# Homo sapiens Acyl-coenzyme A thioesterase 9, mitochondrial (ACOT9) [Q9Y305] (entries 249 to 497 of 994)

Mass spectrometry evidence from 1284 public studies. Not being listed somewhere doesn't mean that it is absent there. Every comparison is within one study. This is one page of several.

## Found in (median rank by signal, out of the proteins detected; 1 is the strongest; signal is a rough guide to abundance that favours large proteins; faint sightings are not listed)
SK-MEL-28 cells	rank 1300 of 7000 (2 studies, 1100 to 1500)
NCI-H838 cells	rank 900 of 3100 (1 study)
hCMEC/D3 cells	rank 1200 of 5500 (2 studies, 490 to 1900)
KURAMOCHI cells	rank 1100 of 5100 (1 study)
honeycomb cyst airway	rank 960 of 3500 (1 study)
SW620 cells	rank 1300 of 6700 (4 studies, 900 to 1700)
brain	rank 1100 of 4700 (5 studies, 750 to 1400)
SKOV3-IP1 cells	rank 1300 of 6300 (1 study)
HCC1937 cells	rank 1000 of 4100 (1 study)
OVSAHO cells	rank 1100 of 5000 (1 study)
WM239A cells	rank 1400 of 7200 (1 study)
MDA-MB-231-LM2 cells	rank 1200 of 5600 (1 study)
trophoblast stem cells	rank 1200 of 5200 (2 studies)
Capan-2 cells	rank 800 of 2400 (3 studies, 550 to 980)
PC-3 and PC-3M cells	rank 840 of 2600 (1 study)
leukemic stem/progenitor cells	rank 1500 of 7800 (1 study)
glioblastoma cells	rank 1300 of 6400 (5 studies, 1100 to 2500)
skeletal muscle fibers	rank 790 of 2300 (4 studies, 660 to 1100)
cultured adipocytes	rank 1300 of 6000 (1 study)
sputum	rank 850 of 2600 (1 study)
premotor cortex	rank 1000 of 3700 (1 study)
mitral valve	rank 920 of 3000 (1 study)
Huh7 cells (Homo sapiens with SARS coronavirus)	rank 1400 of 6500 (1 study)
pancreas	rank 1100 of 4500 (5 studies, 1000 to 1400)
OMM2.3 cells	rank 970 of 3300 (1 study)
sonicate fluid	rank 890 of 2700 (1 study)
QH cells	rank 1000 of 3500 (1 study)
HK-2 cells	rank 1200 of 4600 (2 studies, 840 to 1500)
nasal epithelium ALI culture	rank 1100 of 4300 (1 study)
HEK293 Flp-In cells	rank 1600 of 8400 (1 study)
hTERT RPE-1 cells	rank 1400 of 7100 (3 studies, 1300 to 1500)
gastric cancer cell lines	rank 1500 of 7500 (1 study)
medulloblastoma tumor	rank 1600 of 8300 (1 study)
pancreatic tumor epithelium	rank 970 of 3200 (1 study)
synovial membrane	rank 1400 of 7000 (1 study)
bronchial epithelial cells (Homo sapiens with Severe acute respiratory syndrome-related coronavirus)	rank 1300 of 5400 (1 study)
lung	rank 1100 of 4000 (8 studies, middle half 970 to 1400)
dorsolateral prefrontal cortex	rank 920 of 2800 (1 study)
bronchial epithelial cells (Homo sapiens with Severe acute respiratory syndrome coronavirus 2)	rank 1300 of 5400 (1 study)
BJ-5ta cells	rank 1400 of 6400 (1 study)
N/TERT keratinocytes	rank 1200 of 4700 (1 study)
Ewing sarcoma cells	rank 1500 of 7300 (1 study)
SaOS-2 cells	rank 1300 of 5400 (2 studies, 1100 to 1500)
BT-474 cells	rank 1300 of 5800 (4 studies, 700 to 1900)
rectal cancer	rank 1100 of 4000 (1 study)
prostate	rank 1200 of 4700 (2 studies, 710 to 1700)
choroid plexus organoids	rank 1400 of 6300 (1 study)
podocytes	rank 940 of 2900 (1 study)
NCI-H1975 cells	rank 1300 of 5500 (2 studies, 950 to 1700)
nasal epithelium ALI culture (Homo sapiens with Severe acute respiratory syndrome coronavirus 2)	rank 1200 of 4300 (1 study)
cerebral cortex	rank 1300 of 5500 (5 studies, 800 to 1500)
bile duct	rank 1200 of 4600 (1 study)
HCCLM3 cells	rank 1300 of 5800 (1 study)
monocyte-derived dendritic cells	rank 820 of 2100 (1 study)
NCI-H929 cells	rank 1600 of 8500 (1 study)
HFFF2 cells (Homo sapiens with Human betaherpesvirus 5)	rank 1500 of 6800 (1 study)
BT-20 cells	rank 1400 of 6000 (2 studies, 920 to 1800)
skin	rank 1100 of 3700 (7 studies, 250 to 1900)
brown adipocytes	rank 980 of 3100 (1 study)
A-498 cells	rank 1300 of 5300 (2 studies, 1200 to 1400)
SK-MEL-147 cells	rank 1600 of 8000 (1 study)
EBC-1 cells	rank 1300 of 5000 (2 studies)
LS180 cells	rank 1900 of 11000 (1 study)
NCH82 cells	rank 910 of 2600 (1 study)
AsPC-1 cells	rank 1100 of 4000 (3 studies, 910 to 1300)
KMS-34 cells	rank 1200 of 4700 (1 study)
RPE1 cells	rank 1100 of 3800 (4 studies, 910 to 1900)
tumor-associated macrophages	rank 1200 of 4700 (2 studies)
iPSC-derived astrocytes (Homo sapiens with JC polyomavirus)	rank 1600 of 7600 (1 study)
fibroblastic foci	rank 940 of 2700 (1 study)
gingival fibroblasts (Homo sapiens with Human alphaherpesvirus 1)	rank 1300 of 5200 (1 study)
HPNE cells	rank 1300 of 4900 (1 study)
HCT116 cells	rank 1300 of 5300 (33 studies, middle half 1100 to 1600)
ovarian carcinoma	rank 1200 of 4400 (1 study)
intervertebral disc (Homo sapiens with Mycobacterium tuberculosis)	rank 680 of 1400 (1 study)
intracellular in epithelial cells (Pseudomonas aeruginosa with Homo sapiens)	rank 1200 of 4200 (1 study)
VM-Cub-1 cells	rank 900 of 2400 (1 study)
LNCaP cells	rank 1400 of 6000 (7 studies, 520 to 1900)
WI-38 cells	rank 920 of 2500 (1 study)
K029A cells	rank 1500 of 6600 (1 study)
MCF10A cells	rank 1200 of 4500 (10 studies, middle half 1100 to 1300)
PNT1A cells	rank 1300 of 5300 (1 study)
iPSC-derived cardiac cells	rank 1500 of 6800 (1 study)
Huh7 cells	rank 1600 of 7300 (10 studies, middle half 1200 to 2100)
peripheral blood leukemia cells	rank 1400 of 5600 (3 studies, 1200 to 1600)
H4 neuroglioma cells	rank 1100 of 3500 (1 study)
skin fibroblasts	rank 1200 of 4100 (9 studies, middle half 810 to 1300)
myotubes	rank 940 of 2500 (3 studies, 840 to 1300)
lung alveoli	rank 770 of 1700 (1 study)
HMEC-1 cells	rank 1100 of 3300 (1 study)
subcutaneous adipose tissue	rank 1200 of 3900 (3 studies, 1000 to 1600)
peripheral blood AML blasts	rank 1400 of 5500 (1 study)
OECM-1 cells	rank 1500 of 6700 (1 study)
foreskin fibroblasts	rank 1300 of 5100 (2 studies, 890 to 1800)
anterior lens capsule	rank 1400 of 5500 (1 study)
iPSC-derived myoblasts	rank 1400 of 5700 (1 study)
epithelium overlying fibroblastic foci	rank 950 of 2500 (1 study)
RPTEC/TERT1 cells	rank 1100 of 3300 (2 studies, 1000 to 1100)
amnion	rank 870 of 2100 (1 study)
memory T cells	rank 1400 of 5500 (1 study)
ARPE-19 cells	rank 1500 of 6600 (2 studies, 1400 to 1700)
OE33 cells	rank 1300 of 4600 (2 studies)
dermal fibroblasts	rank 1400 of 5300 (10 studies, middle half 1100 to 1800)
dermis	rank 950 of 2500 (2 studies, 910 to 1000)
colorectal tumor	rank 1200 of 4000 (5 studies, 990 to 2500)
peripheral blood mononuclear cells	rank 1500 of 5900 (5 studies, 470 to 2400)
NB1 cells	rank 1700 of 8300 (2 studies, 1400 to 2100)
OVCAR-3 cells	rank 1800 of 8700 (2 studies, 1200 to 2400)
H441 cells	rank 1700 of 7600 (3 studies, 1400 to 1800)
fibroblasts (Homo sapiens with Murine respirovirus)	rank 1600 of 7300 (1 study)
skeletal muscle	rank 940 of 2400 (13 studies, middle half 780 to 1000)
olfactory bulb	rank 1100 of 3000 (2 studies, 1000 to 1100)
SK-N-SH cells	rank 1100 of 3300 (1 study)
colon submucosa/wall	rank 1100 of 3000 (1 study)
HMy2.C1R cells	rank 1700 of 7700 (1 study)
B cells	rank 1300 of 4400 (2 studies, 640 to 1900)
SUM159PT cells	rank 1400 of 5600 (5 studies, 1300 to 2000)
breast	rank 1300 of 4200 (4 studies, 1100 to 2100)
kidney tubules	rank 1400 of 5000 (1 study)
BJ fibroblasts	rank 970 of 2500 (1 study)
iPS cells	rank 1200 of 3800 (4 studies, 820 to 2400)
bronchial epithelial cells	rank 1200 of 3700 (3 studies, 940 to 1200)
exocrine pancreas	rank 1500 of 5800 (2 studies, 1400 to 1500)
cardiac fibroblasts	rank 1100 of 3200 (2 studies, 890 to 1300)
BT12 cells	rank 950 of 2400 (1 study)
HPAF-II cells	rank 1000 of 2700 (3 studies, 710 to 1400)
NCI-H2030 cells	rank 1500 of 5600 (2 studies, 1400 to 1500)
RCC4 cells	rank 1600 of 6300 (1 study)
HaCaT cells	rank 1200 of 3900 (7 studies, 380 to 1900)
primary hepatocytes	rank 1400 of 4900 (3 studies, 1100 to 1400)
intestinal organoid monolayers (Homo sapiens with microbial community)	rank 1600 of 6300 (1 study)
bone marrow stromal cells	rank 1100 of 2800 (2 studies, 980 to 1100)
exocrine pancreas parenchyma	rank 1500 of 5900 (1 study)
hepatocyte spheroids	rank 1100 of 3200 (3 studies, 1100 to 1200)
midbrain organoids	rank 1600 of 6300 (1 study)
HUVEC-CS cells	rank 1500 of 5900 (1 study)
SK-OV-3 cells	rank 1300 of 4400 (4 studies, 1100 to 1900)
SCC13 cells	rank 1300 of 4400 (1 study)
SiHa cells (Homo sapiens with Human papillomavirus type 16)	rank 1300 of 3900 (1 study)
CD8+ CAR-T cells	rank 1600 of 6400 (1 study)
AC16 cells (Homo sapiens with Severe acute respiratory syndrome coronavirus 2)	rank 1300 of 4400 (1 study)
H226 cells	rank 1100 of 3100 (1 study)
T-REx-293 cells	rank 1700 of 7100 (2 studies, 1200 to 2200)
HPDE cells	rank 1000 of 2500 (1 study)
aortic valve	rank 1300 of 3800 (1 study)
lymphoma cell lines	rank 1900 of 9100 (1 study)
meninges	rank 1100 of 2800 (2 studies, 820 to 1300)
lentoid bodies	rank 1900 of 8700 (1 study)
cortical organoids	rank 1400 of 4900 (4 studies, 1100 to 1800)
chronic lymphocytic leukemia cells	rank 1300 of 3800 (3 studies, 970 to 1600)
A375R cells	rank 1500 of 5600 (1 study)
medulloblastoma	rank 1800 of 7700 (2 studies, 1500 to 2100)
Hs 578T cells	rank 1500 of 5600 (2 studies, 1000 to 2100)
articular chondrocytes	rank 1700 of 7200 (1 study)
glioblastoma primary cells	rank 1200 of 3200 (1 study)
EGI-1 cells	rank 1600 of 5800 (1 study)
colon	rank 1400 of 4400 (6 studies, 920 to 2100)
differentiated neural progenitor cells	rank 1600 of 5900 (1 study)
kidney	rank 1200 of 3600 (6 studies, 940 to 1400)
cerebral organoids	rank 1700 of 6500 (6 studies, 1300 to 3600)
Huh7 cells (Homo sapiens with Severe acute respiratory syndrome coronavirus 2)	rank 1600 of 5900 (2 studies, 1400 to 1700)
1321N1 cells	rank 2200 of 11000 (1 study)
H9 embryonic stem cells	rank 1400 of 4600 (1 study)
SK-N-SH cells (Homo sapiens with West Nile virus)	rank 1200 of 3200 (1 study)
sensorimotor cortex	rank 1200 of 3200 (1 study)
mesenchymal stem cells	rank 1400 of 4800 (4 studies, 600 to 1700)
adrenal medulla	rank 1000 of 2400 (1 study)
dental pulp stem cells	rank 1400 of 4400 (1 study)
HGEK-16 gingival keratinocytes (Homo sapiens with Aggregatibacter aphrophilus with Aggregatibacter actinomycetemcomitans)	rank 1200 of 3300 (1 study)
SW480 and SW620 cells	rank 1300 of 3700 (1 study)
Caco-2 cells (Homo sapiens with Severe acute respiratory syndrome coronavirus 2)	rank 1500 of 5100 (4 studies, 1200 to 1700)
carotid atherosclerotic plaque	rank 1200 of 3000 (2 studies, 1100 to 1200)
aortic smooth muscle cells	rank 1500 of 5300 (1 study)
ECRF24 cells	rank 1200 of 3300 (1 study)
small airway	rank 1100 of 2600 (1 study)
CD34+ hematopoietic stem/progenitor cells	rank 1800 of 7000 (1 study)
pancreatic tumor	rank 1500 of 5100 (4 studies, 1200 to 1800)
melanoma	rank 1800 of 7300 (3 studies, 1400 to 2800)
granulosa cells	rank 1300 of 4000 (4 studies, 900 to 1600)
A375 cells	rank 1600 of 6000 (13 studies, middle half 1200 to 1800)
middle temporal gyrus	rank 1200 of 3200 (1 study)
UMRC-2 cells	rank 1000 of 2400 (1 study)
A549-ACE2 cells (Homo sapiens with Severe acute respiratory syndrome-related coronavirus)	rank 1600 of 5700 (1 study)
RKO cells	rank 1600 of 5600 (8 studies, middle half 1300 to 2000)
dentate gyrus	rank 1500 of 4900 (1 study)
low-grade serous ovarian cancer cells	rank 1200 of 3400 (1 study)
KM12 cells	rank 1600 of 5500 (2 studies, 950 to 2200)
RT-112 cells	rank 1100 of 2600 (2 studies, 920 to 1300)
mammary epithelial and breast cancer cell lines	rank 1400 of 4300 (1 study)
esophagus	rank 1600 of 5800 (3 studies, 1200 to 1800)
KBM-7 cells	rank 1900 of 7500 (1 study)
pancreatic stroma	rank 1600 of 5300 (1 study)
293T cells (Homo sapiens with Severe acute respiratory syndrome coronavirus 2)	rank 1900 of 7600 (1 study)
metastatic pancreatic ductal adenocarcinoma tumor	rank 1800 of 7000 (1 study)
infrarenal aorta	rank 1000 of 2300 (1 study)
blood platelets	rank 1300 of 3700 (2 studies, 1200 to 1400)
NCI-H292 cells	rank 1700 of 6000 (1 study)
SK-N-SH cells (Homo sapiens with Japanese encephalitis virus)	rank 1200 of 3200 (1 study)
SK-N-SH cells (Homo sapiens with Severe acute respiratory syndrome coronavirus 2)	rank 1500 of 4600 (1 study)
induced pluripotent stem cells	rank 1900 of 7300 (15 studies, middle half 1400 to 2800)
colorectal adenoma	rank 1600 of 5200 (2 studies, 1500 to 1600)
OV81.2 cells	rank 1900 of 7200 (1 study)
U251 cells	rank 1600 of 5400 (3 studies, 1600 to 1900)
colon mucosa	rank 1300 of 3700 (4 studies, 1200 to 1700)
pleura	rank 1600 of 5500 (1 study)
kidney cortex	rank 1500 of 4600 (2 studies, 1300 to 1700)
skin organoid epidermis	rank 1900 of 7100 (1 study)
induced neurons	rank 1800 of 6700 (4 studies, 1200 to 2400)
glomeruli	rank 1400 of 4000 (2 studies, 1100 to 1700)
HGEK-16 gingival keratinocytes (Homo sapiens with Aggregatibacter aphrophilus)	rank 1300 of 3300 (1 study)
ABC-1 cells	rank 1300 of 3300 (1 study)
UPMM2 cells	rank 1200 of 3000 (1 study)
U2OS cells	rank 1600 of 5400 (17 studies, middle half 1200 to 2300)
Hs 766T cells	rank 1100 of 2400 (2 studies, 760 to 1400)
thyroid	rank 1000 of 2100 (2 studies, 800 to 1200)
NIH:OVCAR-3 cells	rank 1600 of 4900 (1 study)
Caco-2 cells	rank 1600 of 4900 (6 studies, 960 to 1700)
MelJuSo cells	rank 1600 of 5000 (2 studies, 790 to 2400)
tumor pericytes	rank 1700 of 5600 (1 study)
liver	rank 1600 of 4800 (17 studies, middle half 1400 to 1800)
PL45 cells	rank 1100 of 2500 (1 study)
HGEK-16 gingival keratinocytes (Homo sapiens with Aggregatibacter actinomycetemcomitans)	rank 1300 of 3300 (1 study)
CD4+ T cells	rank 2000 of 7700 (2 studies, 1500 to 2500)
Caki-2 cells	rank 1300 of 3300 (1 study)
MRC-5 cells	rank 1600 of 4700 (2 studies, 1100 to 2000)
MEG-01 cells	rank 1900 of 7300 (2 studies, 1800 to 2000)
cultured breast cell line	rank 1900 of 6900 (1 study)
colon cancer cells	rank 1800 of 6100 (1 study)
CFPAC-1 cells	rank 1100 of 2200 (2 studies, 1000 to 1100)
RPMI-8226 cells	rank 1800 of 6200 (2 studies, 1600 to 2000)
RD cells	rank 2000 of 7700 (2 studies, 1600 to 2400)
monocytes	rank 1200 of 2900 (4 studies, 450 to 1900)
iPSC-derived neural cells	rank 2100 of 8300 (1 study)
SK-BR-3 cells	rank 1700 of 5600 (1 study)
iPSC-derived neurons	rank 1900 of 6800 (6 studies, 1400 to 2300)
Flp-In T-REx 293 cells	rank 2100 of 8300 (1 study)
KGN cells	rank 1500 of 4100 (3 studies, 1000 to 1700)
visceral adipose tissue	rank 1100 of 2400 (2 studies, 1100 to 1200)
HGEK-16 gingival keratinocytes	rank 1300 of 3100 (1 study)
bone marrow stromal stem cells	rank 1400 of 3700 (1 study)
CD4+ CAR-T cells	rank 1600 of 5100 (1 study)
A549 cells (Homo sapiens with Severe acute respiratory syndrome coronavirus 2)	rank 1500 of 4100 (4 studies, 840 to 2200)
platelets	rank 1400 of 3500 (5 studies, 1000 to 2200)
A431/CCKBR cells	rank 1400 of 3500 (1 study)
CD8+ T cells	rank 1200 of 2500 (2 studies, 1000 to 1300)
cartilage chondrocytes	rank 1300 of 3100 (1 study)
THP-1 macrophages	rank 1600 of 4900 (7 studies, 960 to 2200)
pancreatic neuroendocrine neoplasm	rank 2000 of 7000 (1 study)
femoral artery	rank 1400 of 3600 (1 study)